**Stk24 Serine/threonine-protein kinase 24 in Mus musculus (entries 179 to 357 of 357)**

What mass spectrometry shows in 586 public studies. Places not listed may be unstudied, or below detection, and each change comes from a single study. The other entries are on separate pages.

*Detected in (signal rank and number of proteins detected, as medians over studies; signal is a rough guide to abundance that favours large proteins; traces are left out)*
gonadal white adipocytes | #2700 of 7600 (1 study)
immortalized bone marrow-derived macrophages | #1900 of 3900 (4 studies, 1100 to 2500)
testis | #2500 of 6600 (6 studies, 1900 to 3000)
visceral adipose tissue | #2400 of 6300 (2 studies, 2100 to 2800)
2-cell embryo | #1500 of 2200 (1 study)
Hoxb8-derived neutrophils | #1900 of 3900 (1 study)
heart | #2000 of 4300 (20 studies, middle half 1600 to 2300)
lung adenocarcinoma cells | #2300 of 5500 (1 study)
gonadal adipose tissue | #2500 of 6400 (1 study)
Paneth cells (Mus musculus with Salmonella enterica) | #2100 of 4600 (1 study)
Paneth cells | #2100 of 4600 (1 study)
CLU177 cells | #2000 of 4100 (1 study)
bone marrow monocytes | #2000 of 4100 (1 study)
cerebral microvessels | #1500 of 2300 (1 study)
pancreatic cancer cells | #2700 of 7100 (1 study)
cultured hippocampal neurons | #2100 of 4400 (1 study)
forepaw | #1900 of 3500 (1 study)
spinal cord | #1800 of 3400 (4 studies, 1400 to 2400)
subcutaneous adipose tissue | #2500 of 6200 (2 studies, 2300 to 2700)
skeletal muscle | #2000 of 3800 (7 studies, 1400 to 2900)
podocytes | #2400 of 5500 (2 studies, 1100 to 3700)
primary myoblasts | #2500 of 6000 (1 study)
BMA3.1A7 cells | #2400 of 5500 (1 study)
prostate | #1800 of 3100 (2 studies, 1700 to 2000)
left atrium | #2400 of 5300 (2 studies, 1700 to 3100)
kidney medullary cells | #2200 of 4200 (1 study)
hippocampal neurons | #2800 of 7300 (2 studies, 2200 to 3500)
oocytes | #2000 of 3700 (3 studies, 2000 to 2100)
pancreatic cancer organoids | #2400 of 5100 (1 study)
Y1 cells | #2000 of 3400 (1 study)
colon epithelial cells | #2800 of 6800 (3 studies, 2500 to 4600)
retina | #2600 of 5800 (7 studies, 1100 to 3600)
gastrocnemius muscle | #2300 of 4700 (2 studies, 2200 to 2400)
cortical neurons | #2400 of 5200 (6 studies, 1800 to 3300)
hippocampal CA pyramidal cell layer | #2100 of 3800 (1 study)
dentate gyrus granule cell layer | #2100 of 3700 (1 study)
blood progenitor cells | #3100 of 8300 (1 study)
KP-1 cells | #2100 of 3600 (1 study)
brainstem | #2000 of 3300 (1 study)
subcutaneous white adipose tissue | #2700 of 6100 (3 studies, 2200 to 2700)
small intestine epithelium | #2400 of 4900 (1 study)
full-grown oocytes | #2000 of 3200 (2 studies, 1200 to 2800)
LM3 cells | #2700 of 5800 (1 study)
spermatocytes | #3000 of 7000 (1 study)
intestinal epithelial cells | #3000 of 7300 (1 study)
sperm | #2400 of 4600 (2 studies, 2200 to 2600)
back skin | #2100 of 3600 (1 study)
right atrium | #2700 of 5500 (2 studies, 1800 to 3500)
preMegE bone marrow progenitors | #2300 of 4200 (1 study)
liver | #2700 of 5700 (48 studies, middle half 2400 to 3000)
brown adipose tissue | #2500 of 4700 (5 studies, 1300 to 3400)
neural stem cells | #2300 of 4000 (3 studies, 1200 to 2300)
preCFU-E bone marrow progenitors | #2400 of 4400 (1 study)
brain endothelial cells | #2400 of 4300 (5 studies, 1500 to 3200)
round spermatids | #3100 of 7000 (1 study)
NSC-34 cells | #2900 of 6300 (1 study)
diaphragm | #2900 of 6100 (1 study)
femur | #3000 of 6200 (1 study)
pancreatic islets | #3500 of 8400 (3 studies, 3300 to 3600)
liver endothelial cells | #2400 of 4100 (1 study)
inhibitory forebrain neurons | #2300 of 3800 (1 study)
pelvis | #3000 of 6100 (1 study)
intestinal crypts | #2400 of 3800 (2 studies, 2200 to 2600)
soleus muscle | #2700 of 5000 (3 studies, 2600 to 2800)
synovial fluid cells | #2200 of 3100 (1 study)
cortical neurons (Mus musculus with West Nile virus) | #2700 of 4800 (1 study)
late 1-cell embryo | #2900 of 5200 (2 studies, 2700 to 3000)
bone marrow inflammatory monocytes | #3200 of 6700 (1 study)
cortical cultures | #2600 of 4200 (1 study)
late 2-cell embryo | #2900 of 5200 (2 studies, 2700 to 3000)
J774A.1 cells | #3100 of 5900 (1 study)
forebrain excitatory neurons | #2700 of 4700 (1 study)
forearm bone | #3200 of 6400 (1 study)
circle of Willis | #2600 of 4000 (1 study)
MII oocytes | #3000 of 5200 (3 studies, 1600 to 3300)
C2C12 myotubes | #3000 of 5400 (2 studies, 2500 to 3600)
Hoxb8 progenitor cells | #2800 of 4800 (1 study)
spinal cord stem cell cultures | #2900 of 4900 (1 study)
AML cells | #3100 of 5600 (1 study)
MH22a cells | #3300 of 6300 (1 study)
mini-oocytes | #3300 of 6000 (1 study)
cortical cultures (Mus musculus with Human alphaherpesvirus 1) | #2700 of 4100 (1 study)
Pfa1 cells | #2700 of 4100 (1 study)
lineage-negative bone marrow cells | #2700 of 4000 (1 study)
primary neurons | #4200 of 9200 (1 study)
calvaria | #3000 of 4600 (1 study)
cortical GFP-negative cells | #3100 of 4700 (1 study)
hepatocytes | #3700 of 6600 (3 studies, 1400 to 4400)
MIN6 cells | #4200 of 8300 (1 study)
glomeruli | #4600 of 9700 (1 study)
colon epithelium (Mus musculus with Citrobacter rodentium) | #3800 of 6300 (1 study)
MEF cells | #3500 of 5100 (1 study)
embryo head | #5100 of 7400 (1 study)

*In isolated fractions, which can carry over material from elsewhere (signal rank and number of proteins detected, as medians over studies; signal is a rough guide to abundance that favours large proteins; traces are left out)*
cerebellum, synaptic membranes | #380 of 3000 (1 study)
T-cell blasts, T-cell immunological synaptosomes | #460 of 3300 (1 study)
blood plasma, extracellular vesicles | #410 of 1500 (1 study)
induced regulatory T cells, cell surface | #570 of 2400 (1 study)
bone marrow, cytoplasm | #1000 of 7300 (1 study)
MC38 cells, culture medium | #520 of 1800 (1 study)
C2C12 cells, cytoplasm | #1200 of 6900 (1 study)
bone marrow, membranes | #1400 of 8500 (1 study)
mesothelial cells, membranes | #1200 of 6000 (1 study)
embryonic stem cells, nucleus | #1100 of 5400 (2 studies, 1100 to 1200)
MH-S cells, extracellular vesicles | #1000 of 4300 (1 study)
lung, nuclear extract | #1400 of 7400 (1 study)
brain and spinal cord, myelin | #1100 of 4400 (1 study)
stem cells, chromatin | #1100 of 4600 (1 study)
striatum, synaptosomes | #1500 of 7800 (1 study)
brain microvessels, microvascular fragments | #1700 of 9100 (1 study)
cerebral cortex, synaptoneurosomes | #1800 of 8600 (1 study)
mesothelial cells, cytosol | #1200 of 4200 (1 study)
small intestinal epithelial cells, cytosol | #1500 of 4900 (1 study)
gonadal white adipocytes, culture medium | #1800 of 6900 (1 study)
embryonic stem cells, chromatin | #2100 of 7900 (1 study)

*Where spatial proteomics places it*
actin cytoskeleton | E14TG2a cells
nucleus | liver

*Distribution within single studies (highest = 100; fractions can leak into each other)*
podocytes 100, mesangial cells 73, glomerular endothelial cells 47
brain 100, kidney 96, liver 53
spleen 100, thymus 84, lung 43, kidney 12
blastocyst 100, morula 77, 8-cell embryo 45, late 1-cell embryo 40, down to MII oocytes 32
cultured microglia 100, microglia 37, BV-2 cells 34
kidney 100, brain 95, liver 52
lung 100, stomach 89, bone marrow 84, spleen 78, down to skeletal muscle 29
paw skin 100, dorsal root ganglion 34, dorsal spinal cord 30, sciatic nerve 21
fractions of neural stem cells: cytosol 100, whole 75, nucleus 47
fractions of 4T1 cells: small extracellular vesicles 100, large extracellular vesicles 71, motile vesicles 45, blebbisomes 43, down to 2800 g pellet 35

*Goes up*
blastocysts from C57BL/6J female x PWK/PhJ male mice, cultured in vitro from 8-cell embryos vs full-grown oocytes of C57BL/6J female mice | blastocyst vs full-grown oocyte | 2.1x (n=2)
brain of C57BL/6J mice | 4 weeks vs 1 week of age | 1.5x (n=9)
neutrophils differentiated from mouse Hoxb8 cells for 4 days vs mouse Hoxb8 cell-derived progenitors, before differentiation | day 4 neutrophils vs day 0 progenitors, control cells | 2x (n=3)
mouse oocytes and preimplantation embryos | morula vs 8-cell embryo | 1.6x (n=3)
sorted blood reticulocytes of mice | Ube2h conditional knockout (Vav1-Cre) vs wild type | 1.4x (n=3)
sorted blood reticulocytes of mice | Maea conditional knockout (Vav1-Cre) vs wild type | 1.5x (n=2)

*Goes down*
conditioned medium of lethally irradiated mouse 3T3-J2 fibroblast feeder cells | low-quality vs standard-quality feeder layer, medium at 16 h | 3.3x (n=3)
3T3-L1 adipocytes differentiated in culture | Lactobacillus reuteri lysate vs untreated, day 8 of differentiation | 4.5x (n=4)
primary B cells from mouse lymph nodes, activated in culture | LPS + IL-4 stimulation vs naive | 1.5x (n=3)
primary B cells from mouse lymph nodes | activated vs naive | 1.5x (n=3)
B cells purified from lymph nodes of adult C57BL/6 mice | anti-CD40 + IL-4 (40 h) vs naive | 2x (n=3)
B cells purified from lymph nodes of adult C57BL/6 mice | anti-IgM (40 h) vs naive | 1.7x (n=3)
B cells purified from lymph nodes of adult C57BL/6 mice | anti-IgM + anti-CD40 (40 h) vs naive | 1.9x (n=3)
B cells purified from lymph nodes of adult C57BL/6 mice | anti-IgM + anti-CD40 + IL-4 (40 h) vs naive | 2.4x (n=3)
B cells purified from lymph nodes of adult C57BL/6 mice | anti-IgM + IL-4 (40 h) vs naive | 2.3x (n=3)
CD8+ T cells from wild-type mice | CD3/CD28 stimulation for 48 h vs not stimulated, Foxk1 knockout | 1.8x (n=4)
EpCAM+ colonic epithelial cells sorted from distal colon of C57BL/6 mice | CRM12 C. rodentium-attached cells (6 dpi) vs uninfected | 1.6x (n=3)
mouse embryonic fibroblasts and early iPSC colonies during reprogramming with Yamanaka factors | CYLD-deficient vs wild-type, day 3 of reprogramming | 2x (n=3)
mouse embryonic fibroblasts and early iPSC colonies during reprogramming with Yamanaka factors | CYLD-deficient vs wild-type, day 4 of reprogramming | 2.5x (n=3)
Slc33a1 knockout KPK mouse lung cancer cells | Slc33a1 knockout with empty vector vs Slc33a1 cDNA add-back | 1.3x (n=3)
lung tissue of mice | bleomycin vs saline, in Vcan heterozygous mice | 1.6x (n=3)
naive CD4+ T cells purified from spleens of mice | 24 h activation with anti-CD3/CD28 vs resting, young mice | 1.5x (n=3)
mouse NIH-3T3 fibroblasts | valinomycin vs vehicle | 6.2x (n=3)
oocytes isolated from mouse ovaries | postnatal day 15 vs day 10 | 1.7x (n=6)
flow-sorted splenic CD4+ T cells from Plasmodium chabaudi-infected mice at day 6 of infection | activated (CD11a-positive) vs control (CD11a-negative) CD4+ T cells, in wild-type mice | 2.3x (n=3)
flow-sorted splenic CD4+ T cells from Plasmodium chabaudi-infected mice at day 6 of infection | activated (CD11a-positive) vs control (CD11a-negative) CD4+ T cells, in P2rx7 knockout mice | 2.5x (n=3)
superior mesenteric artery of 14-week-old mice | smooth muscle-specific LRP1 knockout vs wild type | 1.8x (n=4)

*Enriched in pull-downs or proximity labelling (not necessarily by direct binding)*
benzonase-treated chromatin immunoprecipitates from formaldehyde-crosslinked liver of C57BL/6N mice | BMAL1 pull-down vs IgG control, with benzonase | quantified only in BMAL1 (n=4)
pull-downs with biotinylated peptides from sciatic nerve axoplasm of mice | R3 peptide pull-down vs A3 control peptide pull-down | quantified only in R3 peptide (n=3)
anti-KLF5 and control IgG immunoprecipitations from mouse trophoblast stem cells | KLF5 antibody pull-down vs IgG control | 11x (n=3)

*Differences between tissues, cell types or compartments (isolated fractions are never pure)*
extracellular vesicles from mouse 4T1 breast cancer cells | MoVes vs small EVs | 1.9x lower (n=3)
extracellular vesicles from mouse 4T1 breast cancer cells | MoVes vs large EVs | 1.8x lower (n=3)
Mus musculus bone marrow monocytes | CD11b-high vs CD11b-low precursors, both from control mice | 1.8x higher (n=4)
Mus musculus synaptic membranes | cerebellum vs hippocampus, males | 5.4x higher (n=4)
Mus musculus nuclear extract | kidney vs liver, ZT4 | 1.9x higher (n=3)
Mus musculus nuclear extract | kidney vs liver, ZT7 | 2.7x higher (n=3)
Mus musculus | liver vs brain | 1.9x lower (n=2)
Mus musculus | lung vs kidney | 3.2x higher (n=3)
Mus musculus nuclear extract | lung vs liver, ZT7 | 6.5x higher (n=3)
Mus musculus nuclear extract | lung vs liver, ZT10 | 4.8x higher (n=3)
Mus musculus | mesangial cells vs endothelial cells | 1.6x higher (n=5)
mouse neural stem cells | nucleus vs whole cell input | 1.6x lower (n=4)
mouse neural stem cells | nucleus vs cytosol | 2.1x lower (n=4)
Mus musculus | podocytes vs endothelial cells | 2x higher (n=5)
Mus musculus T-cell blasts | TIS vs parental cell lysate | 7.9x higher (n=3)
Mus musculus T-cell blasts | exosomes vs parental cell lysate | 2.8x higher (n=3)
Mus musculus T-cell blasts | TIS vs parental cell lysate | 7.6x higher (n=3)
Mus musculus T-cell blasts | exosomes vs parental cell lysate | 2x higher (n=3)

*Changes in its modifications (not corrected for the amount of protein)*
S4 phosphorylation (Q99KH8): mouse Ba/F3 pro-B cells expressing JAK2 V617F | Ybx1 shRNA knockdown vs non-targeting shRNA | 1.6x lower (n=4)
S4 phosphorylation (Q99KH8): quiescent primary lung fibroblasts from mice, grown to confluence in culture | 450 mOsm/l medium vs 350 mOsm/l control, both at 37 °C | 1.7x higher (n=2)
S4 phosphorylation (Q99KH8): mouse mammary tumour cells with a conditional p38a (Mapk14) allele, SILAC-labelled cultures, phosphopeptide-enriched | p38a deletion (4-hydroxytamoxifen) vs ethanol vehicle | 1.9x higher (n=7)
T178 phosphorylation (Q99KH8): cultured hippocampal neurons from mouse embryos (DIV21) | high KCl (56 mM, 5 min) vs low KCl (5.6 mM, 5 min) | 1.4x lower (n=4)